Title: Caenorhabditis elegans fitm-2 – Acyl-coenzyme A diphosphatase FITM2

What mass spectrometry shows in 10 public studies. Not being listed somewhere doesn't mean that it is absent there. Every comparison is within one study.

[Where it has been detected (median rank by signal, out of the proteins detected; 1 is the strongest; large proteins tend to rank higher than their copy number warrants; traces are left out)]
- intestine: #970 of 2100 (1 study)
- whole body: #2800 of 5300 (4 studies, 2700 to 2900)
- whole animal: #3000 of 5500 (2 studies, 2900 to 3000)
- whole organism: #3500 of 5300 (1 study)

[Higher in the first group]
- tif-1A RNAi vs control RNAi at adult day 12, in whole adult Caenorhabditis elegans worms fed E. coli HT115: 1.6x (n=5)

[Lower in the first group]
- day 6 vs day 0, wild type, in insoluble protein aggregates from Caenorhabditis elegans: quantified only in wt D0 (n=3)

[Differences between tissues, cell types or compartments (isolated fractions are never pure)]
- gonad vs intestine, single-worm tissue, in Caenorhabditis elegans: 39x lower (n=6)
- gonad vs intestine, tissue pooled from five worms, in Caenorhabditis elegans: 27x lower (n=4)